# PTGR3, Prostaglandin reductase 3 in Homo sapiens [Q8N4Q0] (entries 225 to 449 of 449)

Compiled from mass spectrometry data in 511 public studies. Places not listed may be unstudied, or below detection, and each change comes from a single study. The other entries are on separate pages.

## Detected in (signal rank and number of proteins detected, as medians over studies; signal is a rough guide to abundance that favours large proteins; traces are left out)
  mesenchymal stem cells [rank 4000 of 7200 (2 studies, 3000 to 5100)]
  iPSC-derived neurons [rank 4300 of 8100 (3 studies, 3600 to 4500)]
  T47D cells [rank 3300 of 4800 (1 study)]
  metastatic pancreatic ductal adenocarcinoma tumor [rank 4000 of 7000 (1 study)]
  esophagus [rank 3700 of 5900 (2 studies, 3300 to 4000)]
  retinal pigment epithelium [rank 4100 of 7100 (1 study)]
  CD8+ CAR-T cells [rank 3900 of 6400 (1 study)]
  cholangiocytes [rank 4200 of 7500 (1 study)]
  SNU-C5 cells (Homo sapiens with Escherichia coli) [rank 4600 of 9100 (1 study)]
  liver sinusoidal endothelial cells [rank 4000 of 6800 (1 study)]
  Flp-In 293 cells [rank 4200 of 7700 (1 study)]
  Jurkat cells [rank 4200 of 7500 (7 studies, 3700 to 5300)]
  lung [rank 4800 of 9800 (2 studies, 4600 to 5000)]
  SK-MEL-147 cells [rank 4300 of 8000 (1 study)]
  EOL-1 cells [rank 3700 of 5900 (1 study)]
  CA1 region of hippocampus [rank 3600 of 5300 (1 study)]
  kidney tubular epithelial cells [rank 4700 of 9200 (1 study)]
  breast [rank 4200 of 7300 (1 study)]
  Capan-2 cells [rank 3400 of 4900 (1 study)]
  IMR-90 cells [rank 4200 of 7500 (1 study)]
  CD4+CCR6+ T cells [rank 3500 of 5000 (1 study)]
  dermal fibroblasts [rank 4000 of 6400 (3 studies, 3500 to 5400)]
  SNU-C5 cells [rank 4400 of 8000 (1 study)]
  KM12C cells [rank 4100 of 6800 (1 study)]
  UT-7 cells [rank 3800 of 5900 (1 study)]
  THP-1 cells [rank 3900 of 6100 (3 studies, 2300 to 4300)]
  ovarian tumor [rank 4300 of 7700 (2 studies, 3400 to 5300)]
  double-positive cells [rank 3800 of 5800 (1 study)]
  midbrain organoids [rank 3900 of 6300 (1 study)]
  293T cells [rank 4300 of 7600 (1 study)]
  CD4+ T cells [rank 4400 of 7700 (2 studies, 4100 to 4700)]
  Ishikawa cells [rank 4100 of 6800 (1 study)]
  neurons [rank 3800 of 5800 (1 study)]
  AMO-1 cells [rank 3600 of 5300 (1 study)]
  NB4 cells [rank 3900 of 6000 (1 study)]
  LX-2 cells [rank 4300 of 7300 (2 studies, 4100 to 4500)]
  293T cells (Homo sapiens with Severe acute respiratory syndrome coronavirus 2) [rank 4400 of 7600 (1 study)]
  Huh7 cells [rank 4800 of 9200 (2 studies, 4800 to 4900)]
  H1299 cells [rank 4400 of 7500 (2 studies, 4000 to 4700)]
  BT-549 cells [rank 4000 of 6100 (2 studies, 3200 to 4700)]
  RC-K8 cells [rank 4500 of 7800 (1 study)]
  articular chondrocytes [rank 4300 of 7200 (1 study)]
  HCT116 cells [rank 4700 of 8700 (5 studies, 1400 to 4900)]
  iPSC-derived midbrain dopaminergic neurons [rank 4200 of 6800 (2 studies, 4000 to 4300)]
  GP2d cells [rank 4000 of 6200 (1 study)]
  HUVEC [rank 4700 of 8500 (3 studies, 2500 to 5000)]
  hepatic stellate cells [rank 4100 of 6400 (1 study)]
  KG-1 cells [rank 4000 of 6000 (1 study)]
  telencephalic organoids [rank 3900 of 5900 (1 study)]
  naive T cells [rank 3800 of 5400 (1 study)]
  cancer cell lines [rank 4200 of 6600 (1 study)]
  pancreatic tumor [rank 4700 of 8200 (2 studies, 4600 to 4700)]
  OCI-AML2 cells [rank 4000 of 6100 (1 study)]
  Flp-In T-REx 293 cells [rank 4700 of 8300 (1 study)]
  monocyte-derived macrophages [rank 3900 of 5900 (3 studies, 3700 to 4000)]
  SIG-M5 cells [rank 3900 of 5800 (1 study)]
  liver endothelial cells [rank 4700 of 8400 (1 study)]
  Hs 578T cells [rank 3900 of 5800 (1 study)]
  skin organoid epidermis [rank 4400 of 7100 (1 study)]
  MCF7 and T47D cells [rank 4500 of 7400 (1 study)]
  HPAC cells [rank 4100 of 6100 (1 study)]
  A549 cells [rank 4700 of 8000 (8 studies, middle half 4300 to 4900)]
  HFFF-TERT fibroblasts [rank 4400 of 7000 (1 study)]
  A2780 cells [rank 4600 of 7600 (2 studies, 4200 to 4900)]
  bone marrow mesenchymal stem cells [rank 4400 of 7100 (1 study)]
  pancreatic neuroendocrine neoplasm [rank 4400 of 7000 (1 study)]
  HAP1 cells [rank 4500 of 7200 (5 studies, 3800 to 5600)]
  BT-20 cells [rank 4100 of 6000 (2 studies, 2600 to 5600)]
  brain endothelial cells [rank 4900 of 8500 (1 study)]
  HFFF-TERT fibroblasts (Homo sapiens with Vaccinia virus) [rank 4500 of 7200 (1 study)]
  SK-N-BE(2) cells [rank 4600 of 7600 (1 study)]
  KYSE-270 cells [rank 4800 of 8300 (1 study)]
  cortical organoids [rank 4100 of 6100 (1 study)]
  aortic endothelial cells [rank 4900 of 8600 (1 study)]
  fibroblasts (Homo sapiens with Murine respirovirus) [rank 4600 of 7300 (1 study)]
  lung endothelial cells [rank 4900 of 8500 (1 study)]
  QBI-293 cells [rank 4500 of 7000 (1 study)]
  MM6 cells [rank 4100 of 5900 (1 study)]
  cervical squamous cell carcinoma cells [rank 4300 of 6300 (1 study)]
  foreskin fibroblasts [rank 5100 of 9000 (1 study)]
  kidney endothelial cells [rank 5000 of 8500 (1 study)]
  umbilical vein endothelial cells [rank 4300 of 6200 (2 studies, 4100 to 4500)]
  U-87 MG cells [rank 4800 of 7900 (2 studies, 4700 to 5000)]
  thoracic aorta [rank 4500 of 6800 (1 study)]
  Huh7 cells (Homo sapiens with Severe acute respiratory syndrome coronavirus 2) [rank 4800 of 7600 (1 study)]
  cardiac endothelial cells [rank 5100 of 8400 (1 study)]
  BJ-5ta cells [rank 4400 of 6400 (1 study)]
  blood outgrowth endothelial cells [rank 5100 of 8300 (1 study)]
  GAMG cells [rank 4500 of 6600 (1 study)]
  Ewing sarcoma cells [rank 4800 of 7300 (1 study)]
  mammary xenograft tumor (Homo sapiens with Mus musculus) [rank 5100 of 8300 (1 study)]
  iPSC-derived neuronal cells [rank 4900 of 7600 (1 study)]
  valve interstitial cells [rank 4900 of 7600 (1 study)]
  1BR3-hTERT cells [rank 4900 of 7400 (1 study)]
  H460 cells [rank 4600 of 6500 (1 study)]
  LPS141 cells [rank 5100 of 8200 (1 study)]
  COR-L24 cells [rank 5200 of 8500 (1 study)]
  osteoblasts [rank 4800 of 7100 (1 study)]
  MD55A3 cells [rank 5100 of 7700 (1 study)]
  Caco-2 cells (Homo sapiens with Severe acute respiratory syndrome coronavirus 2) [rank 5000 of 7400 (1 study)]
  ARPE-19 cells [rank 5400 of 8300 (1 study)]
  gastric cancer cell lines [rank 5100 of 7500 (1 study)]
  MEL202 R625G-DEG cells [rank 5300 of 7900 (1 study)]
  Caco-2 cells [rank 5100 of 7400 (1 study)]
  SW480 cells [rank 5500 of 8500 (1 study)]
  BE(2)-C cells [rank 5100 of 7400 (1 study)]
  EA.hy926 cells [rank 5400 of 7900 (2 studies, 4600 to 6200)]
  embryoid bodies [rank 6100 of 9000 (1 study)]

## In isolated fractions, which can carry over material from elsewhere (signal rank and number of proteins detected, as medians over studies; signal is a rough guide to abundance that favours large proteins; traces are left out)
  cerebral cortex, sarkosyl-insoluble fraction [rank 160 of 1800 (1 study)]
  MDA-MB-231 cells, mitochondria [rank 220 of 2100 (1 study)]
  T47D cells, mitochondria [rank 220 of 2100 (1 study)]
  MCF-12F cells, mitochondria [rank 430 of 2100 (1 study)]
  angular gyrus, sarkosyl-insoluble fraction [rank 900 of 7500 (1 study)]
  K562 cells, mitochondria [rank 860 of 3100 (1 study)]
  PC-3 cells, membranes [rank 1100 of 4600 (1 study)]
  HEK293 cells, mitochondria [rank 1500 of 6900 (3 studies, 1300 to 2000)]

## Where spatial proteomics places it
  mitochondrion (UniProt gives peroxisome) [Flp-In 293 cells, U2OS cells, liver, HEK293 cells, SGBS adipocytes]
  peroxisome [THP-1 cells]

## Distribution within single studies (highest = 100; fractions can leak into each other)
  autonomic ganglia cancer cell lines 100, biliary tract cancer cell lines 74, skin cancer cell lines 64, stomach cancer cell lines 62, down to bone cancer cell lines 33
  HCC1569 cells 100, HCC70 cells 71, LCC2 cells 65, SK-BR-3 cells 62, down to HCC1937 cells 41
  HCC2157 cells 100, SUM185PE cells 92, MDA-MB-453 cells 59, MDA-MB-468 cells 59, down to HCC1937 cells 31
  hepatocytes 100, Kupffer cells 46, hepatic stellate cells 15, liver sinusoidal endothelial cells 13
  HL-60 cells 100, ME-1 cells 70, PLB-985 cells 51, HEL92.1.7 cells 48, down to RS4;11 cells 9
  SK-MEL-1 cells 100, SH-4 cells 69, G-361 cells 49, A375 cells 48, down to SK-MEL-3 cells 36
  COG-LL-394h cells 100, NALM-16 cells 90, MHH-CALL-2 cells 90, TMD5 cells 89, down to MOLT-4 cells 26
  TT cells 100, KYSE-270 cells 35, COR-L24 cells 34, SU.86.86 cells 14
  HUVEC 100, iPSC-derived endothelial cells 63, induced pluripotent stem cells 6
  SK-N-AS cells 100, HEK293T cells 45, Jurkat cells 44, CAL-33 cells 30
  SK-MEL-2 cells 100, BLM cells 50, MCF7 cells 46, NCI-H1975 cells 42, down to NCI-H2030 cells 9

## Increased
  22Rv1 prostate cancer cells vs benign RWPE-1 cells, both in MEM — human 22Rv1 prostate cancer cells vs human RWPE-1 benign prostate epithelial cells — 2.1-fold (n=3)
  tazemetostat vs DMSO, wild-type HIV-1 infection — human CD4+ T cells infected in vitro with wild-type HIV-1 — 1.6-fold (n=6)
  day 25 vs day 0 of differentiation — human cerebral organoids derived from stem cells — 1.9-fold (n=4)
  day 43 vs day 0 of differentiation — human cerebral organoids derived from stem cells — 1.8-fold (n=4)
  day 70 vs day 0 of differentiation — human cerebral organoids derived from stem cells — 1.8-fold (n=4)
  day 120 vs day 0 of differentiation — human cerebral organoids derived from stem cells — 1.6-fold (n=4)
  cortical organoids (IDMA medium) vs undifferentiated iPSCs — 10-week cortical organoids differentiated from human induced pluripotent stem cells vs human induced pluripotent stem cells (UCLiOO017-A-1 line) — quantified only in IDMA organoid (n=3)
  cortical organoids (BrainPhys medium) vs undifferentiated iPSCs — 10-week cortical organoids differentiated from human induced pluripotent stem cells vs human induced pluripotent stem cells (UCLiOO017-A-1 line) — quantified only in BrainPhys organoid (n=3)
  Torin vs DMSO — cultured human cells (FamB set) — 1.4-fold (n=4)
  14 days of differentiation (PBS) vs undifferentiated — human neural stem cells differentiated in culture for 14 days vs human neural stem cells in culture — 1.8-fold (n=3)
  rosiglitazone vs solvent control — adipocytes differentiated in culture from stromal vascular fraction cells of human subcutaneous adipose tissue — 3.3-fold (n=7)
  embryoid body differentiation vs undifferentiated stem cells — embryoid bodies differentiated from human H9 embryonic stem cells vs human H9 embryonic stem cells — 2-fold (n=3)
  embryoid body differentiation vs undifferentiated stem cells — embryoid bodies differentiated from human HS980 embryonic stem cells vs human HS980 embryonic stem cells — 1.4-fold (n=3)
  doxycycline-induced EWSR1-FLI1 knockdown vs untreated — human EW-1 Ewing sarcoma cells with doxycycline-inducible EWSR1-FLI1 shRNA — 2-fold (n=3)
  doxycycline-induced EWSR1-ERG knockdown vs untreated — human EW-3 Ewing sarcoma cells with doxycycline-inducible EWSR1-ERG shRNA — 3.6-fold (n=3)
  MFN2-FLAG re-expression vs MFN2 knockout — human HEK293 cells — 1.7-fold (n=5)
  hypoxia (1% O2, 1 week) vs normoxia (21% O2) — human HEK293 wild-type cells — 1.7-fold (n=3)
  TIMMDC1 knockout vs wild type — human HEK293T cells — 1.8-fold (n=3)
  PHD2 and GSTP1 double knockout vs control — human HT29 colorectal cancer cells — 1.6-fold (n=3)
  Ngn2-induced neurons (18 days) vs hiPSCs — human hiPSC-derived Ngn2-induced neurons vs human hiPSCs — 37-fold (n=2)
  day 1 vs day 0 of neuronal differentiation — H9 human embryonic stem cells differentiating into induced neurons by NGN2 induction — 1.4-fold (n=2)
  day 2 vs day 0 of neuronal differentiation — H9 human embryonic stem cells differentiating into induced neurons by NGN2 induction — 2.9-fold (n=2)
  day 4 vs day 0 of neuronal differentiation — H9 human embryonic stem cells differentiating into induced neurons by NGN2 induction — 4.8-fold (n=2)
  day 6 vs day 0 of neuronal differentiation — H9 human embryonic stem cells differentiating into induced neurons by NGN2 induction — 5.6-fold (n=2); this study has 3 more such comparisons
  9 days of differentiation vs undifferentiated iPSCs — human iPSC-derived NGN2-induced glial-free excitatory neurons (igNeurons) differentiated from iPSCs — quantified only in Day 9 (n=3)
  day 40 neurons vs undifferentiated iPSCs — human iPSC-derived NGN2-induced glial-free excitatory neurons (igNeurons) differentiated from iPSCs — quantified only in Day 40 (n=3)
  day 60 vs day 5 of maturation, wild type — human iPSC-derived cardiomyocytes — 120-fold (n=3)
  iPSC-derived endothelial cells (day 21) vs undifferentiated iPSCs — human iPSC-derived endothelial cells vs human induced pluripotent stem cells — 11-fold (n=3)
  day 17 of differentiation vs day 0 — human induced pluripotent stem cells differentiated into keratinocytes in culture — quantified only in Day 17 (n=5)
  day 3 of neuronal differentiation vs undifferentiated iPSCs — human KOLF2.1J iPSCs differentiated into neurons in culture — 5.3-fold (n=5)
  day 7 of neuronal differentiation vs undifferentiated iPSCs — human KOLF2.1J iPSCs differentiated into neurons in culture — 6.5-fold (n=5)
  day 10 of neuronal differentiation vs undifferentiated iPSCs — human KOLF2.1J iPSCs differentiated into neurons in culture — 7.6-fold (n=5)
  day 14 of neuronal differentiation vs undifferentiated iPSCs — human KOLF2.1J iPSCs differentiated into neurons in culture — 6.8-fold (n=5); this study has 2 more such comparisons
  day 9 of differentiation vs day 0 iPSCs — human Ff-I01 iPSCs differentiated into hepatocyte-like cells in 2D culture — 1.9-fold (n=3)
  day 11 of differentiation vs day 0 iPSCs — human Ff-I01 iPSCs differentiated into hepatocyte-like cells in 2D culture — 2.3-fold (n=3)
  day 13 of differentiation vs day 0 iPSCs — human Ff-I01 iPSCs differentiated into hepatocyte-like cells in 2D culture — 2.1-fold (n=3)
  LNCaP prostate cancer cells vs benign RWPE-1 cells, both in MEM — human LNCaP prostate cancer cells vs human RWPE-1 benign prostate epithelial cells — 2.6-fold (n=3)
  day 15 of differentiation vs day 0, wild type — human LUHMES cells differentiated towards neurons in culture — 3-fold (n=3)
  EZH2 inhibitor vs DMSO — human OCI-Ly18 diffuse large B cell lymphoma cells — 1.5-fold (n=4)
  DOT1L inhibitor plus EZH2 inhibitor vs DMSO — human OCI-Ly18 diffuse large B cell lymphoma cells — 1.5-fold (n=4)
  day 8 vs day 0 of neuronal induction, 3D culture — human ReNcell neural stem cells differentiated into neurons — 1.4-fold (n=2)
  day 18 vs day 0 of neuronal induction, 3D culture — human ReNcell neural stem cells differentiated into neurons — 1.4-fold (n=2)
  differentiation for 10 days vs undifferentiated, wild type — human SH-SY5Y neuroblastoma cells — 2-fold (n=3)
  MVA infection (12 h) vs mock-infected (12 h) — PMA-differentiated human THP-1 macrophages — 1.5-fold (n=2)
  MVA infection with cytosine arabinoside (12 h) vs mock-infected (12 h) — PMA-differentiated human THP-1 macrophages — 1.4-fold (n=2)
  PMA-differentiated M0 macrophages vs undifferentiated THP-1 monocytes — PMA-differentiated human THP-1 macrophages vs human THP-1 cells — 1.8-fold (n=3)
  2% DMSO vs N2B27 medium without DMSO — human naive pluripotent stem cells differentiated in 2D culture toward trophectoderm — 2.6-fold
  temozolomide for 6 days vs untreated — human U251 glioblastoma cells under continuous temozolomide treatment — 1.7-fold (n=5)

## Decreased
  gemcitabine (20 nM, 24 h) vs untreated — human A375 melanoma cells — 1.7-fold (n=3)
  EBV infection (2 days) vs uninfected — primary B cells isolated from human peripheral blood and cultured — 1.4-fold (n=3)
  c9+FTLD-TDP vs healthy control — brain tissue from human donors — 2.6-fold (n=10)
  triple-negative breast tumor vs matched adjacent non-tumor tissue — surgically resected breast tissue from patients with triple-negative breast cancer — 1.7-fold (n=9)
  BT-549 triple-negative breast cancer cells vs non-tumorigenic MCF-10A cells — human BT-549 breast cancer cells vs human MCF-10A breast epithelial cells — 3.4-fold (n=9)
  hESC-macrophage engraftment vs no macrophages, day 3 — engineered cardiac microtissues from human embryonic stem cell-derived cardiomyocytes and fibroblasts — 1.7-fold (n=7)
  hESC-macrophage engraftment vs no macrophages, day 14 — engineered cardiac microtissues from human embryonic stem cell-derived cardiomyocytes and fibroblasts — 1.6-fold (n=9)
  STBD1 siRNA knockdown vs control siRNA — human clear cell renal cell carcinoma (ccRCC) cell line cells — 1.5-fold (n=3)
  colorectal cancer tumor vs adjacent normal tissue — colon tissue from colorectal cancer patients — 1.7-fold (n=45)
  colorectal cancer vs adenoma — colorectal carcinoma tissue vs colorectal adenoma tissue — 2-fold (n=30)
  covalent PIN1 inhibitor CL41 vs DMSO — cultured human cells — 1.3-fold (n=2)
  cerebral amyloid angiopathy vs non-demented controls (Braak 0-3) — frontal cortex tissue homogenates from human donors — 1.7-fold (n=5)
  gefitinib-resistant HCC827/GR vs parental HCC827 — human HCC827 lung adenocarcinoma cells — 2.1-fold (n=3)
  GTPBP8 knockout vs wild type — mitochondria isolated from human HEK293 cells — 2.3-fold (n=3)
  MFN2 knockout vs wild type — human HEK293 cells — 1.9-fold (n=5)
  HCMV infection (48 h) vs mock, in wild-type cells — human HFF-1 foreskin fibroblasts — 1.7-fold (n=4)
  HCMV infection (72 h) vs mock, in wild-type cells — human HFF-1 foreskin fibroblasts — 2.2-fold (n=4)
  HCMV infection (72 h) vs mock, in ZAP knockout cells — human HFF-1 foreskin fibroblasts — 1.7-fold (n=4)
  iPSC 201B7 vs parental dermal fibroblasts — human induced pluripotent stem cells 201B7 vs human dermal fibroblasts HDF1388 in culture — 4.3-fold (n=3)
  Crohn's disease vs healthy control — intestinal biopsies (ileum or colon) from newly diagnosed, treatment-naive patients and healthy controls — 2.7-fold (n=67)
  passage 0 vs day 17 of differentiation — human induced pluripotent stem cells differentiated into keratinocytes in culture — 1.8-fold (n=5)
  day 4 of differentiation vs day 0 iPSCs — human Ff-I01 iPSCs differentiated into hepatocyte-like cells in 2D culture — 4.5-fold (n=2)
  chronic BRAF-inhibitor resistant vs parental, both DMSO-treated — human K029A melanoma cells — 1.6-fold (n=3)
  day 34 vs day 22 of differentiation — kidney organoids differentiated from human induced pluripotent stem cells — 2.3-fold (n=3)
  hepatocellular carcinoma tumor vs adjacent non-tumor tissue — liver tissue from patients with hepatocellular carcinoma — 2.9-fold (n=124)
  hepatocellular carcinoma tumor vs matched adjacent non-tumor tissue — liver tissue of hepatocellular carcinoma patients — 4-fold (n=8)
  lung tumor vs normal tumor-adjacent tissue — lung tissue of non-small cell lung cancer patients — 1.5-fold (n=25)
  MDA-MB-231 triple-negative breast cancer cells vs non-tumorigenic MCF-10A cells — human MDA-MB-231 breast cancer cells vs human MCF-10A breast epithelial cells — 24-fold (n=9)
  day 10 vs day 1 of differentiation, without IGF1 — primary human myotubes differentiated in culture from skeletal muscle myoblasts in serum-free medium — 2.9-fold (n=4)
  day 10 vs day 1 of differentiation, with IGF1 — primary human myotubes differentiated in culture from skeletal muscle myoblasts in serum-free medium — 2-fold (n=4)
  radioresistant OE33R vs parental radiosensitive OE33P — human OE33 oesophageal adenocarcinoma cells — 1.6-fold (n=4)
  JWJ-01-306 (3 days) vs DMSO — human pancreatic ductal adenocarcinoma cells — 1.5-fold (n=3)
  JWJ-01-306 (5 days) vs DMSO — human pancreatic ductal adenocarcinoma cells — 1.7-fold (n=3)
  sotorasib plus JWJ-01-306 vs sotorasib alone (5 days) — human pancreatic ductal adenocarcinoma cells — 1.7-fold (n=3)
  STAU1 knockdown vs control — human RD embryonal rhabdomyosarcoma cells — 2.1-fold (n=3)
  48 h after enzymatic dissociation vs undissociated monolayer — human induced pluripotent stem cell-derived retinal pigment epithelium monolayers — 1.4-fold (n=3)
  palbociclib alone (enlarged) vs palbociclib plus Torin1 for 6 days — human RPE1 cells arrested in G1 with palbociclib — 1.7-fold (n=3)
  etoposide-resistant WERI-ETOR vs parental WERI-RB1 — human WERI-RB1 retinoblastoma cells — 2-fold (n=5)

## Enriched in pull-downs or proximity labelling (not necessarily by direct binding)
  RPAP3 BioID vs EGFP BioID, starvation — streptavidin pull-downs of BioID-labelled proteins from human Flp-In T-REx 293 cells — 2.6-fold (n=3)
  AFG3L2-His pull-down vs cells without His-tagged bait — anti-His pull-downs from human HEK293T Flp-In T-REx cells after DSP cross-linking and digitonin lysis — 2.4-fold (n=4)

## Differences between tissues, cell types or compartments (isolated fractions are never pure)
  membrane/organelle fraction vs cytosol, resting cells — Homo sapiens CD4+ T cells — 3-fold higher (n=3)
  nuclear fraction vs cytoplasmic fraction — Homo sapiens HEK293F cells — quantified only in cytoplasm input (n=4)
  hepatic stellate cells vs hepatocytes — Homo sapiens — 6.2-fold lower (n=3)
  HepG2 cells vs PH5CH hepatocytes — Homo sapiens — 4.1-fold higher (n=3)
  HUVECs vs iPSCs — Homo sapiens — 16-fold higher (n=3)
  liver sinusoidal endothelial cells vs hepatocytes — Homo sapiens — 7.7-fold lower (n=3)
  nucleus vs cytosol — human neural stem cells — 2.8-fold lower (n=4)

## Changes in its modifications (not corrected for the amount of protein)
  K214 acetylation (Q8N4Q0): HDAC3 knockout with catalytically inactive HDAC3 vs wild type — human HAP1 cells — 1.5-fold lower (n=3)